IGLC7 (Immunoglobulin lambda constant 7), Homo sapiens

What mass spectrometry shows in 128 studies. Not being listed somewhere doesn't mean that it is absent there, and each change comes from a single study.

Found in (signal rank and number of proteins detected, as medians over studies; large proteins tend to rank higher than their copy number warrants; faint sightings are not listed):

- carotid atherosclerotic plaque; #27 of 4400 (1 study)
- follicular fluid; #15 of 980 (1 study)
- aqueous humor; #16 of 1100 (3 studies, 13 to 460)
- olfactory mucosa; #43 of 3300 (1 study)
- ovary; #41 of 2300 (1 study)
- tonsil; #85 of 2200 (1 study)
- synovial fluid; #41 of 490 (1 study)
- anus; #120 of 2600 (1 study)
- seminal plasma; #69 of 780 (1 study)
- blood plasma; #64 of 390 (32 studies, middle half 22 to 160)
- adrenal gland; #230 of 4900 (2 studies, 140 to 320)
- heart; #190 of 3200 (2 studies, 5 to 380)
- appendix; #170 of 2000 (1 study)
- thyroid; #190 of 2200 (1 study)
- blood serum; #91 of 400 (15 studies, middle half 50 to 160)
- placenta; #250 of 2500 (1 study)
- nasal secretions; #230 of 1400 (1 study)
- bronchoalveolar lavage fluid (Homo sapiens with Severe acute respiratory syndrome coronavirus 2); #190 of 720 (1 study)
- bone marrow plasma cells; #580 of 3900 (1 study)
- saliva; #260 of 800 (4 studies, 81 to 520)
- blood; #230 of 580 (1 study)
- bronchoalveolar lavage fluid; #310 of 910 (2 studies, 210 to 410)
- amniotic fluid; #430 of 1700 (2 studies, 160 to 700)
- drain fluid; #420 of 1500 (1 study)
- cerebrospinal fluid; #320 of 880 (16 studies, middle half 190 to 480)
- seminal vesicle; #530 of 1800 (1 study)
- skull; #740 of 3300 (1 study)
- head and neck squamous cell carcinoma tumor; #1200 of 9200 (1 study)
- thrombus; #630 of 2300 (1 study)
- surgical drain fluid; #540 of 1700 (1 study)
- urine; #760 of 2300 (4 studies, 62 to 1100)
- saliva (microbial community with Homo sapiens); #550 of 1100 (1 study)
- endometrium; #1200 of 4000 (1 study)
- tear fluid; #1100 of 2800 (4 studies, 51 to 1900)
- urinary bladder; #830 of 1600 (1 study)
- intervertebral disc; #790 of 1400 (1 study)
- temporal lobe; #1300 of 3800 (1 study)
- soleus muscle; #1800 of 5800 (1 study)
- uterine fluid; #1300 of 2400 (1 study)
- muscle-tendon tissue; #1600 of 3000 (1 study)
- sonicate fluid; #1300 of 1900 (2 studies, 660 to 1900)
- synovial membrane; #2600 of 7000 (1 study)
- breast; #2500 of 5900 (1 study)
- nasal mucosa; #2100 of 4000 (1 study)
- intermediate monocytes; #2300 of 4100 (1 study)
- metastatic pancreatic ductal adenocarcinoma tumor; #3100 of 7000 (1 study)
- right atrium; #3000 of 5200 (1 study)
- pancreatic neuroendocrine neoplasm; #3600 of 7000 (1 study)
- breast tumor; #3400 of 5400 (2 studies, 2400 to 4400)
- liver metastasis; #4200 of 7000 (1 study)
- pancreatic tumor; #4700 of 7600 (1 study)

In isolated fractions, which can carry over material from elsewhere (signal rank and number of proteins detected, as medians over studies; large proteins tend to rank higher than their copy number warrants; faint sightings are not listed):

- cerebrospinal fluid, bead-enriched fraction; #6 of 880 (1 study)
- blood plasma, extracellular vesicles; #51 of 930 (5 studies, 24 to 360)
- blood plasma, perchloric acid-soluble fraction; #52 of 660 (1 study)
- saliva, extracellular vesicles; #110 of 1100 (1 study)
- lung, extracellular vesicles; #150 of 1800 (1 study)
- blood serum, depleted of abundant proteins; #110 of 500 (4 studies, 35 to 140)
- ascites, soluble fraction; #110 of 380 (1 study)
- urine, extracellular vesicles; #320 of 1700 (3 studies, 79 to 540)
- liver, RIPA-soluble fraction; #440 of 2200 (1 study)

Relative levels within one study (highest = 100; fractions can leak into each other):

- fractions of blood plasma: extracellular vesicles 100, whole 42, depleted of abundant proteins 10

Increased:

- albumin-depleted amniotic fluid from pregnant women; about 31-33 weeks vs about 20 weeks of gestation: 1.6-fold (n=7)
- blood plasma from adult humans; pulmonary arterial hypertension vs healthy control: 1.6-fold (n=76)
- blood serum from human donors vs blood plasma from human donors; serum vs plasma: 3.7-fold (n=72)
- left ventricular myocardium of adult women; non-peripartum cardiomyopathy vs healthy donors: 2.2-fold (n=4)
- sonicate fluid from arthroplasty components removed at revision surgery from people; periprosthetic joint infection vs non-infectious arthroplasty failure: 1.7-fold (n=24)
- urine of adult people; CKD stage 3 vs healthy controls: quantified only in CKD stage 3 (n=6)
- urine of adult people; CKD stage 5 vs healthy controls: quantified only in CKD stage 5 (n=6)
- tissue-engineered human veins; reconditioning with whole blood vs decellularized: 3.4-fold (n=15)

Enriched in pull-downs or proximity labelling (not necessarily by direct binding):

- Strep-Tactin pull-downs from pooled human blood plasma; streptolysin O pull-down vs GFP alone, undiluted plasma: 20-fold (n=3, technical repeats)
- Strep-Tactin pull-downs from pooled human blood plasma; C5a peptidase pull-down vs GFP alone, undiluted plasma: 16-fold (n=3, technical repeats)
- Strep-Tactin pull-downs from pooled human blood plasma; streptolysin O pull-down vs GFP alone, plasma diluted to 50%: 17-fold (n=3, technical repeats)
- Strep-Tactin pull-downs from pooled human blood plasma; C5a peptidase pull-down vs GFP alone, plasma diluted to 50%: 17-fold (n=3, technical repeats)

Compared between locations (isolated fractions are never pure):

- Homo sapiens ascites; EV-rich SEC fraction vs bulk protein SEC fraction: 15-fold lower (n=12)
- Homo sapiens blood plasma; extracellular vesicles vs neat plasma: 20-fold lower (n=2, technical repeats)
- archival FFPE triple-negative breast cancer tissue, laser-microdissected cellular neighborhoods; immune-enriched vs tumor-enriched cellular neighborhood: 5.1-fold higher (n=4)